== Senp8 Sentrin-specific protease 8, Mus musculus [Q9D2Z4] ==

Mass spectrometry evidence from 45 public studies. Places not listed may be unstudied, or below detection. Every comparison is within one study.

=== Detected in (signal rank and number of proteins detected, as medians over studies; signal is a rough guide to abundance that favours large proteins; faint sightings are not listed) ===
morula [no. 1300 of 4300 (2 studies, 1100 to 1600)]
late 2-cell embryo [no. 1700 of 5200 (2 studies, 850 to 2600)]
late 1-cell embryo [no. 1900 of 5200 (2 studies, 930 to 2900)]
MII oocytes [no. 2300 of 5200 (2 studies, 1200 to 3300)]
rectus femoris muscle [no. 1800 of 2700 (1 study)]
full-grown oocytes [no. 2100 of 3400 (1 study)]
round spermatids [no. 2900 of 6100 (2 studies, 2300 to 3500)]
spinal cord stem cell cultures [no. 3400 of 7700 (1 study)]
muscle-tendon junction [no. 2300 of 3400 (1 study)]
neural progenitor cells [no. 3400 of 6300 (1 study)]
spermatogonia [no. 3300 of 5900 (2 studies, 1900 to 4800)]
oocytes [no. 3100 of 4800 (2 studies, 2400 to 3700)]
quadriceps muscle [no. 3000 of 4700 (2 studies, 2500 to 3600)]
hippocampus [no. 4000 of 7300 (3 studies, 3200 to 5400)]
heart left ventricle [no. 3400 of 5000 (1 study)]
liver [no. 4600 of 8500 (2 studies, 2600 to 6600)]
microglia [no. 4300 of 7000 (3 studies, 3500 to 6200)]
pancreatic islets [no. 4900 of 8500 (2 studies, 4200 to 5600)]
cultured microglia [no. 4500 of 7000 (1 study)]
testis [no. 5400 of 9500 (2 studies, 4900 to 5800)]
B16-F10 cells [no. 4700 of 7400 (1 study)]
kidney [no. 6400 of 11000 (1 study)]
brain [no. 5900 of 8900 (4 studies, 3700 to 6700)]
thalamus [no. 6000 of 8800 (1 study)]
embryonic fibroblasts [no. 6300 of 9000 (1 study)]

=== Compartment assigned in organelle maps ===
cytoplasm [liver]

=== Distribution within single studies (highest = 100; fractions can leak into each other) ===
late 2-cell embryo 100, late 1-cell embryo 90, 4-cell embryo 82, morula 80, down to blastocyst 30

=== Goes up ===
brown adipose tissue of adult mice; germline Ucp1 knockout vs wild type: 1.4x (n=8)
primary CD4+ T cells from mice transduced with a Foxk1 vector vs primary CD4+ T cells from mice transduced with an empty vector; FOXK1 overexpression vs empty vector, non-stimulated: 2x (n=4)
mouse embryonic stem cells (E14TG2a) differentiated towards epiblast-like cells; 48 h of epiblast-like cell induction vs untreated: 1.8x (n=4)
mouse embryonic stem cells (E14TG2a) differentiated towards epiblast-like cells; 72 h of epiblast-like cell induction vs untreated: 2.2x (n=4)
cultured primary mouse mast cells; IL-4 and IL-33 vs untreated: 1.7x (n=4)
allograft tumors of mouse melanoma cells grown in C57BL/6 mice; Ndufs4 knockout vs non-targeting control: 1.3x (n=4)

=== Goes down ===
B cells purified from lymph nodes of adult C57BL/6 mice; anti-IgM + anti-CD40 + IL-4 (40 h) vs naive: 2x (n=3)
gastrocnemius muscle of adult male mice; COX10 knockout vs wild type: 2.7x (n=3)
intestinal epithelial cells isolated from the colon of mice; wild-type Citrobacter rodentium infection vs uninfected: 1.6x (n=2)
oocyte-like cells (mini-oocytes) induced in culture from mouse embryonic stem cells vs fully grown oocytes collected from ovaries of mice; 8F mini-oocytes (day 21) vs in vivo fully grown oocytes: 1.9x (n=3)
oocytes isolated from mouse ovaries; postnatal day 5 vs day 2: 3.1x (n=6)

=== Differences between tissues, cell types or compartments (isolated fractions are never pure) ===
Mus musculus; brain capillary fraction vs whole brain lysate: 4.7x higher (n=4)